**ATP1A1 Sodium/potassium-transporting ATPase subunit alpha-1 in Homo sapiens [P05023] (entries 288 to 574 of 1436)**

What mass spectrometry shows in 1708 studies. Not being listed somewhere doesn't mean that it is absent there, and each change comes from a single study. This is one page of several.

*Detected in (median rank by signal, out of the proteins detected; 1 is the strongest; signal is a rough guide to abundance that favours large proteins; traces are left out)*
- DKFZ-BT40 cells	no. 200 of 5600 (1 study)
- HepG2 cells	no. 210 of 5800 (21 studies, middle half 110 to 300)
- RKO cells	no. 200 of 5600 (8 studies, middle half 190 to 410)
- UM-UC-3 cells	no. 180 of 4100 (2 studies, 130 to 220)
- HCC1937 cells	no. 180 of 4100 (1 study)
- EGI-1 cells	no. 210 of 5800 (1 study)
- epidermal keratinocytes	no. 150 of 2900 (3 studies, 120 to 380)
- A549 cells (Homo sapiens with Simian adenovirus Y25 with Severe acute respiratory syndrome coronavirus 2)	no. 220 of 6400 (1 study)
- A375 cells	no. 210 of 5600 (16 studies, middle half 160 to 400)
- intestine	no. 130 of 2400 (2 studies, 84 to 180)
- HPAC cells	no. 180 of 4300 (2 studies, 150 to 210)
- D283 Med cells	no. 270 of 9600 (1 study)
- thyroid gland	no. 180 of 4000 (3 studies, 120 to 250)
- duodenum	no. 100 of 1300 (2 studies, 72 to 130)
- ReN-derived astrocytes	no. 140 of 2300 (1 study)
- organotypic epidermis	no. 230 of 6700 (1 study)
- SIG-M5 cells	no. 220 of 5800 (1 study)
- SKM-1 cells	no. 220 of 6000 (1 study)
- liver spheroids	no. 170 of 3700 (2 studies, 92 to 250)
- HEK293T cells (Homo sapiens with Human immunodeficiency virus 2)	no. 81 of 820 (1 study)
- melanoma	no. 240 of 7300 (3 studies, 44 to 420)
- prostate cancer organoids	no. 240 of 7100 (1 study)
- glioblastoma cells	no. 170 of 3600 (7 studies, 120 to 1100)
- LM3 cells	no. 210 of 5300 (1 study)
- T-REx-293 cells	no. 240 of 7100 (2 studies, 150 to 330)
- embryonic stem cells	no. 240 of 7100 (6 studies, 100 to 730)
- hTERT-BJ-5ta fibroblasts	no. 140 of 2300 (1 study)
- NCI-H929 cells	no. 270 of 8500 (1 study)
- articular chondrocytes	no. 250 of 7200 (1 study)
- BT12 cells	no. 140 of 2400 (1 study)
- BxPC-3 cells	no. 170 of 3300 (3 studies, 120 to 170)
- glioma stem cells	no. 250 of 7000 (3 studies, 160 to 480)
- HUVEC-CS cells	no. 230 of 5900 (1 study)
- HEK293 cells	no. 220 of 5400 (49 studies, middle half 150 to 300)
- Caki-1 cells	no. 140 of 2200 (1 study)
- MKN cells	no. 140 of 2200 (1 study)
- occipital artery	no. 190 of 4200 (1 study)
- WPMY-1 cells	no. 170 of 3100 (1 study)
- A431/CCKBR cells	no. 180 of 3500 (1 study)
- KURAMOCHI cells	no. 210 of 5100 (1 study)
- ACH-3P cells	no. 150 of 2600 (1 study)
- dermal lymphatic endothelial cells	no. 200 of 4600 (1 study)
- pancreas	no. 180 of 3600 (6 studies, 67 to 290)
- olfactory mucosa	no. 180 of 3300 (1 study)
- NT2-D1 cells	no. 210 of 4800 (1 study)
- glomeruli	no. 180 of 3400 (2 studies, 110 to 250)
- VCaP cells	no. 260 of 7100 (1 study)
- exocrine pancreas parenchyma	no. 150 of 2500 (1 study)
- N/TERT keratinocytes	no. 210 of 4700 (1 study)
- coronary artery smooth muscle cells	no. 190 of 3600 (2 studies, 170 to 200)
- C1R cells	no. 150 of 2200 (1 study)
- jejunal enteroids	no. 260 of 6700 (1 study)
- OCI-AML5 cells	no. 240 of 5900 (1 study)
- iPSC-derived macrophages	no. 210 of 4500 (4 studies, 170 to 280)
- neural stem cells	no. 290 of 8400 (2 studies, 190 to 390)
- WaGa cells (Homo sapiens with Merkel cell polyomavirus)	no. 200 of 4200 (1 study)
- HT-29 cells	no. 270 of 7100 (6 studies, 130 to 470)
- cancer cell lines	no. 260 of 6900 (2 studies, 120 to 410)
- Patu-T cells	no. 170 of 2800 (1 study)
- BJ-5ta cells	no. 260 of 6400 (1 study)
- prostate cancer cells	no. 220 of 4500 (4 studies, 45 to 600)
- Huh7 cells (Homo sapiens with Dengue virus)	no. 140 of 1800 (1 study)
- skin tumor	no. 190 of 3500 (2 studies, 98 to 280)
- HPNE cells	no. 230 of 4900 (1 study)
- SUM159PT cells	no. 240 of 5600 (6 studies, 180 to 540)
- brain microvascular endothelial cells	no. 230 of 4900 (5 studies, 200 to 280)
- HEK293T cells (Homo sapiens with Human immunodeficiency virus 1)	no. 92 of 800 (1 study)
- BT-20 cells	no. 250 of 6000 (2 studies, 93 to 410)
- HPAF-II cells	no. 200 of 3800 (2 studies, 150 to 260)
- NCH82 cells	no. 170 of 2600 (1 study)
- EOL-1 cells	no. 250 of 5900 (1 study)
- brown adipocytes	no. 180 of 3100 (1 study)
- SGBS preadipocytes	no. 170 of 2600 (1 study)
- bone marrow mesenchymal stem cells	no. 250 of 5500 (2 studies)
- liver microtissues	no. 120 of 1300 (1 study)
- iPS cells	no. 200 of 3400 (5 studies, 160 to 410)
- CD4+ T cells	no. 240 of 5200 (4 studies, 120 to 440)
- lung tumor	no. 230 of 4700 (5 studies, 150 to 500)
- AsPC-1 cells	no. 210 of 4000 (3 studies, 200 to 560)
- aortic endothelial cells	no. 270 of 6100 (2 studies, 150 to 380)
- Expi293F cells	no. 200 of 3400 (1 study)
- mesangial cells	no. 280 of 6800 (1 study)
- paraganglioma	no. 200 of 3500 (1 study)
- RH36 cells	no. 220 of 4300 (1 study)
- fibroblasts	no. 260 of 5700 (6 studies, 170 to 830)
- SK-OV-3 cells	no. 230 of 4400 (4 studies, 200 to 240)
- cortical organoids	no. 240 of 4900 (4 studies, 52 to 470)
- SW620 cells	no. 240 of 5000 (6 studies, 220 to 490)
- LNCaP-abl cells	no. 150 of 1900 (1 study)
- MM6 cells	no. 260 of 5900 (1 study)
- stem cell-derived cerebral organoids	no. 260 of 5600 (1 study)
- BE(2)-C cells	no. 260 of 5400 (2 studies, 240 to 270)
- pancreatic cancer cells	no. 270 of 6300 (3 studies, 130 to 450)
- 143B cells	no. 230 of 4500 (1 study)
- TEX cells	no. 290 of 6800 (1 study)
- AC16 cells (Homo sapiens with Severe acute respiratory syndrome coronavirus 2)	no. 230 of 4400 (1 study)
- UT-7 cells	no. 270 of 5900 (1 study)
- C-28/I2 cells	no. 220 of 3800 (1 study)
- HEK293T cells	no. 240 of 4500 (49 studies, middle half 150 to 340)
- SNU-423 cells	no. 290 of 6600 (1 study)
- cerebral arteries	no. 73 of 430 (1 study)
- RC-K8 cells	no. 310 of 7800 (1 study)
- iPSC-derived astrocytes	no. 290 of 6800 (3 studies, 120 to 580)
- meningioma	no. 120 of 1100 (3 studies, 44 to 190)
- Hep3B2.1-7 cells	no. 290 of 6600 (1 study)
- neuroepithelial stem cells	no. 200 of 3200 (1 study)
- MCF10A cells	no. 210 of 3400 (11 studies, middle half 110 to 280)
- AGS cells	no. 260 of 5300 (3 studies, 180 to 300)
- bone marrow stromal stem cells	no. 220 of 3700 (1 study)
- intracellular in epithelial cells (Pseudomonas aeruginosa with Homo sapiens)	no. 240 of 4200 (1 study)
- HFFF-TERT fibroblasts (Homo sapiens with Human betaherpesvirus 5)	no. 310 of 7000 (2 studies, 270 to 340)
- HEL92.1.7 cells	no. 280 of 5800 (1 study)
- induced regulatory T cells	no. 220 of 3500 (1 study)
- PC-3 cells	no. 280 of 5800 (10 studies, middle half 190 to 350)
- 1321N1 cells	no. 390 of 11000 (1 study)
- KG-1 cells	no. 290 of 6000 (1 study)
- RS4;11 cells	no. 290 of 5800 (1 study)
- QBI-293 cells	no. 320 of 7000 (1 study)
- neuroblastoma cells	no. 180 of 2300 (2 studies, 150 to 220)
- iPSC-derived myoblasts	no. 290 of 5700 (1 study)
- adrenal gland	no. 300 of 6300 (3 studies, 160 to 310)
- NT2 cells	no. 300 of 6100 (2 studies, 270 to 320)
- HMy2.C1R cells	no. 340 of 7700 (1 study)
- CA1 region of hippocampus	no. 280 of 5300 (1 study)
- T24 cells	no. 290 of 5700 (3 studies, 120 to 1700)
- thoracic aorta	no. 320 of 6800 (1 study)
- hTERT RPE-1 cells	no. 320 of 7100 (3 studies, 270 to 490)
- induced pluripotent stem cells	no. 320 of 7000 (20 studies, middle half 200 to 430)
- SK-BR-3 cells	no. 290 of 5600 (3 studies, 84 to 360)
- trophectoderm stem cells	no. 210 of 3000 (1 study)
- activated CD4+ T cells	no. 230 of 3400 (1 study)
- oral squamous cell carcinoma tissue	no. 160 of 1700 (1 study)
- LNCaP AI cells	no. 320 of 6700 (1 study)
- endothelial cells	no. 200 of 2700 (2 studies, 140 to 260)
- macrophages	no. 230 of 3600 (2 studies, 230 to 240)
- Huh1 cells	no. 300 of 5900 (2 studies, 99 to 500)
- HFF cells infected with parasites (Toxoplasma gondii with Homo sapiens)	no. 250 of 4000 (1 study)
- HaCaT cells	no. 190 of 2300 (10 studies, middle half 110 to 400)
- meibomian gland carcinoma cells	no. 240 of 3800 (1 study)
- DLD-1 cells	no. 260 of 4200 (8 studies, middle half 230 to 340)
- HAP1 cells	no. 330 of 7000 (10 studies, middle half 320 to 590)
- OMM2.5 cells	no. 230 of 3400 (1 study)
- placental villi (Homo sapiens with Zika virus)	no. 220 of 3200 (1 study)
- skin-derived mast cells	no. 260 of 4100 (1 study)
- 2102Ep cells	no. 230 of 3200 (1 study)
- breast lobules	no. 120 of 900 (1 study)
- high-grade glioma	no. 240 of 3500 (2 studies, 100 to 370)
- HSC-6 cells	no. 230 of 3200 (1 study)
- H4 cells	no. 290 of 5100 (1 study)
- gingival fibroblasts (Homo sapiens with Human alphaherpesvirus 1)	no. 290 of 5200 (1 study)
- HPDE cells	no. 200 of 2500 (1 study)
- 3D intestinal model	no. 130 of 1100 (1 study)
- THP-1 cells	no. 280 of 4600 (18 studies, middle half 220 to 380)
- SW48 cells	no. 240 of 3400 (1 study)
- brainstem organoids	no. 220 of 3000 (1 study)
- SK-N-SH cells (Homo sapiens with Severe acute respiratory syndrome coronavirus 2)	no. 280 of 4600 (1 study)
- prostate	no. 210 of 2500 (4 studies, 77 to 490)
- ES-2 cells	no. 280 of 4800 (1 study)
- BEAS-2B cells	no. 210 of 2500 (3 studies, 130 to 280)
- MCF7 cells	no. 270 of 4200 (37 studies, middle half 180 to 430)
- monocyte-derived macrophages	no. 240 of 3400 (11 studies, middle half 140 to 370)
- ME-1 cells	no. 320 of 5800 (1 study)
- cancer-associated fibroblasts	no. 340 of 6700 (2 studies, 240 to 440)
- brain endothelial cells	no. 390 of 8500 (1 study)
- THP-1 cells (Homo sapiens with Semliki Forest virus)	no. 300 of 4900 (1 study)
- U1 cells (Homo sapiens with Human immunodeficiency virus 1)	no. 340 of 6400 (1 study)
- PC-3 and PC-3M cells	no. 220 of 2600 (1 study)
- HEK293A cells	no. 280 of 4400 (1 study)
- H441 cells	no. 370 of 7600 (3 studies, 170 to 460)
- brain organoids (Homo sapiens with Oropouche virus)	no. 310 of 5200 (1 study)
- fibroblasts (Homo sapiens with Murine respirovirus)	no. 360 of 7300 (1 study)
- NIH:OVCAR-3 cells	no. 300 of 4900 (1 study)
- HEK293 Flp-In cells	no. 390 of 8400 (1 study)
- HT-1080 cells	no. 300 of 5000 (5 studies, 66 to 380)
- liver endothelial cells	no. 390 of 8400 (1 study)
- RD cells	no. 380 of 7700 (2 studies, 240 to 520)
- SCaBER cells	no. 320 of 5400 (1 study)
- DU145 cells	no. 340 of 6200 (2 studies, 320 to 360)
- thyroid	no. 190 of 1900 (3 studies, 120 to 1100)
- OVCAR-3 cells	no. 370 of 7300 (3 studies, 260 to 410)
- Capan-2 cells	no. 260 of 3700 (2 studies, 190 to 340)
- BT-549 cells	no. 340 of 5900 (4 studies, 81 to 680)
- colon submucosa/wall	no. 240 of 3000 (1 study)
- kidney endothelial cells	no. 400 of 8500 (1 study)
- H226 cells	no. 250 of 3100 (1 study)
- blood outgrowth endothelial cells	no. 400 of 8300 (1 study)
- SK-N-BE(2) cells (Homo sapiens with Human alphaherpesvirus 3)	no. 330 of 5600 (1 study)
- aortic smooth muscle cells	no. 320 of 5300 (1 study)
- U2OS cells	no. 330 of 5400 (17 studies, middle half 200 to 450)
- epidermis	no. 170 of 1400 (4 studies, 44 to 590)
- monocytes (Homo sapiens with Zika virus)	no. 240 of 2800 (1 study)
- lens capsule	no. 120 of 680 (2 studies, 91 to 140)
- cardiac endothelial cells	no. 410 of 8400 (1 study)
- lung	no. 260 of 3200 (10 studies, middle half 210 to 400)
- glomerulus	no. 170 of 1400 (5 studies, 78 to 600)
- skeletal muscle myotubes	no. 260 of 3400 (2 studies, 170 to 360)
- 786-O cells	no. 150 of 1100 (2 studies, 120 to 180)
- lung endothelial cells	no. 420 of 8500 (1 study)
- MelJuSo cells	no. 320 of 5000 (2 studies, 200 to 450)
- skin organoid epidermis	no. 380 of 7100 (1 study)
- T cells	no. 280 of 3700 (7 studies, 160 to 1300)
- HCA2 fibroblasts	no. 200 of 2000 (1 study)
- bone marrow stromal cells	no. 240 of 2800 (2 studies, 180 to 300)
- NCI-H1975 cells	no. 340 of 5500 (2 studies, 160 to 520)
- skin fibroblasts	no. 290 of 3900 (8 studies, middle half 210 to 400)
- placental villi	no. 260 of 3200 (1 study)
- HUVEC	no. 360 of 6000 (7 studies, 84 to 510)
- CD8+ CAR-T cells	no. 370 of 6400 (1 study)
- KMS-34 cells	no. 320 of 4700 (1 study)
- lentoid bodies	no. 430 of 8700 (1 study)
- RPMI-8226 cells	no. 320 of 4900 (3 studies, 140 to 620)
- testicular peritubular cells	no. 230 of 2600 (2 studies, 160 to 310)
- breast tumor	no. 280 of 3700 (8 studies, middle half 220 to 420)
- dermal fibroblasts	no. 340 of 5300 (10 studies, middle half 270 to 400)
- keratinocytes	no. 300 of 4000 (5 studies, 190 to 350)
- SNU-387 cells	no. 370 of 6300 (2 studies, 320 to 430)
- iPSC-derived midbrain progenitor cells	no. 390 of 6700 (1 study)
- A549 cells	no. 370 of 6200 (31 studies, middle half 270 to 560)
- pancreatic tumor	no. 430 of 8200 (2 studies, 200 to 660)
- intermediate monocytes	no. 310 of 4100 (1 study)
- SCC-25 cells	no. 270 of 3300 (1 study)
- aortic valve	no. 300 of 3800 (1 study)
- metastatic pancreatic ductal adenocarcinoma tumor	no. 400 of 7000 (1 study)
- podocytes	no. 250 of 2700 (2 studies, 180 to 320)
- A375R cells	no. 360 of 5600 (1 study)
- A2780 cells	no. 420 of 7300 (3 studies, 290 to 910)
- DAOY cells	no. 380 of 5900 (2 studies, 290 to 460)
- iPSC-derived neural cells	no. 450 of 8300 (1 study)
- iPSC-derived microglia	no. 340 of 4800 (4 studies, 66 to 1300)
- SEM cells	no. 440 of 8100 (1 study)
- SK-N-BE(2) cells	no. 400 of 6600 (2 studies, 310 to 490)
- THP-1 cells (Homo sapiens with Mycobacterium marinum)	no. 270 of 3100 (1 study)
- AC16 cells	no. 400 of 6500 (2 studies, 340 to 460)
- spinal cord	no. 140 of 820 (1 study)
- SUIT-2 cells	no. 250 of 2500 (1 study)
- HK-2 cells	no. 340 of 4600 (2 studies, 220 to 460)
- trigeminal ganglion	no. 240 of 2300 (1 study)
- triple-negative breast cancer cells	no. 240 of 2300 (1 study)
- HFFF-TERT fibroblasts (Homo sapiens with Vaccinia virus)	no. 420 of 6900 (2 studies, 390 to 450)
- MIA PaCa-2 cells	no. 360 of 5200 (12 studies, middle half 300 to 620)
- iPSC-derived neuronal cells	no. 440 of 7600 (1 study)
- MV4-11 cells	no. 400 of 6300 (6 studies, 240 to 640)
- epithelial cells	no. 270 of 2900 (1 study)
- QH cells	no. 300 of 3500 (1 study)
- HFE cells	no. 210 of 1700 (1 study)
- THP-1 macrophages	no. 360 of 4800 (10 studies, middle half 270 to 540)
- hESC-derived organoids	no. 440 of 7200 (1 study)
- bronchial epithelial cells	no. 350 of 4600 (2 studies, 150 to 560)
- esophagus	no. 280 of 2800 (6 studies, 120 to 470)
- CFPAC-1 cells	no. 250 of 2300 (1 study)
- HMC3 cells	no. 470 of 8200 (1 study)
- iPSC-derived podocytes	no. 310 of 3400 (1 study)
- EBC-1 cells	no. 370 of 5000 (2 studies, 210 to 530)
- A549 cells (Homo sapiens with Influenza A virus)	no. 440 of 7100 (4 studies, 150 to 790)
- cholangiocytes	no. 460 of 7500 (1 study)
- H9 embryonic stem cells	no. 360 of 4600 (1 study)
- VL-17A cells	no. 410 of 6100 (1 study)
- alveoli	no. 200 of 1400 (1 study)
- colorectal cancer organoids	no. 360 of 4600 (4 studies, 46 to 720)
- liver	no. 370 of 4700 (21 studies, middle half 310 to 520)
- Mast97 cells	no. 500 of 8700 (1 study)
- peripheral blood AML blasts	no. 400 of 5500 (1 study)
- CHLA-266 cells	no. 280 of 2700 (1 study)
- gingival epithelial cells	no. 180 of 1100 (1 study)
- HCT-15 cells	no. 410 of 5900 (2 studies, 230 to 600)
- mature monocyte-derived dendritic cells	no. 330 of 3800 (1 study)
- 3D intestinal model (Homo sapiens with Entamoeba histolytica)	no. 190 of 1200 (1 study)
- HFF-1 cells	no. 370 of 4700 (4 studies, 190 to 450)
- HEL cells	no. 400 of 5500 (1 study)
- right atrium	no. 400 of 5200 (2 studies, 200 to 600)
- RCC4 cells	no. 440 of 6300 (1 study)
- right ventricle myocardium	no. 280 of 2600 (1 study)
- SK-N-BE(2)-C cells	no. 380 of 4700 (1 study)
- lung adenocarcinoma	no. 390 of 4800 (2 studies, 370 to 410)
- U937 cells	no. 410 of 5400 (6 studies, 230 to 2000)
- bone marrow mesenchymal stromal cells	no. 390 of 4800 (2 studies, 380 to 410)
- A549-ACE2 cells	no. 420 of 5700 (3 studies, 270 to 770)
- SK-N-SH cells	no. 320 of 3300 (1 study)
- skin	no. 300 of 2900 (13 studies, middle half 150 to 340)
- Huh7 xenograft tumor (Homo sapiens with Mus musculus)	no. 380 of 4400 (1 study)
- MDA-MB-415 cells	no. 360 of 4000 (1 study)
- myocardium	no. 300 of 2800 (1 study)
- CD4+CCR6+ T cells	no. 400 of 5000 (1 study)
- sonicate fluid	no. 300 of 2700 (1 study)
- 22Rv1 cells	no. 410 of 5100 (9 studies, middle half 350 to 640)
- Purkinje cells	no. 340 of 3400 (1 study)
- luminal progenitor cells	no. 440 of 5800 (1 study)